Bos taurus ADIRF – Adipogenesis regulatory factor [A0A3Q1LUU1]

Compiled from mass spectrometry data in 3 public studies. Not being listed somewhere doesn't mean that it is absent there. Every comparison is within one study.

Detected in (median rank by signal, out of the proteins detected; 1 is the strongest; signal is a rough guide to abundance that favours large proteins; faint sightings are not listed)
- endometrial epithelial cells [rank 1200 of 1700 (1 study)]
- myoblasts [rank 3000 of 4800 (1 study)]

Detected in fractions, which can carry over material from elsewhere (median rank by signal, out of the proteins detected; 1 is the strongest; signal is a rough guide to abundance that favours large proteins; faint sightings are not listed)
- lens cortex, soluble fraction [rank 170 of 710 (1 study)]

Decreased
- primary bovine myoblast lines derived from skeletal muscle and expanded in culture | conventional differentiation medium vs undifferentiated myoblasts in myoblast medium | 1.8-fold (n=2)

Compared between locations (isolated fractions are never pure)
- insoluble fraction of lens cortex fiber cells from bovine lenses | outer cortex region 1 vs outer cortex region 2 | 4.8-fold higher (n=4)
- soluble fraction of lens cortex fiber cells from bovine lenses | outer cortex region 2 vs inner cortex | 2.3-fold higher (n=4)